Title: Mus musculus Mmp17 (Matrix metalloproteinase-17)

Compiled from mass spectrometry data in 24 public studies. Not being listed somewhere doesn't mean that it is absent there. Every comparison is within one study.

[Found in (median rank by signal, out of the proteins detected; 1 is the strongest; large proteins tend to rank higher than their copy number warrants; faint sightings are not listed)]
- cerebrospinal fluid; rank 610 of 1900 (4 studies, 470 to 810)
- thoracic aorta; rank 3100 of 7900 (1 study)
- aorta; rank 2300 of 4000 (2 studies, 2100 to 2500)
- dentate gyrus; rank 2800 of 4700 (1 study)
- hippocampal neurons; rank 4200 of 8000 (1 study)
- cerebral cortex; rank 4300 of 7800 (2 studies, 4100 to 4400)
- brain; rank 3800 of 5900 (2 studies, 2500 to 5000)
- prefrontal cortex; rank 4000 of 6400 (1 study)
- hippocampus; rank 4400 of 6700 (7 studies, 2000 to 5300)
- cortical neurons; rank 5200 of 8600 (1 study)
- striatum; rank 5400 of 7800 (1 study)
- primary neurons; rank 6200 of 9200 (1 study)

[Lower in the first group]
- decellularized extracellular matrix of colon from mice | DSS colitis day 10 vs healthy | 2.4× (n=5)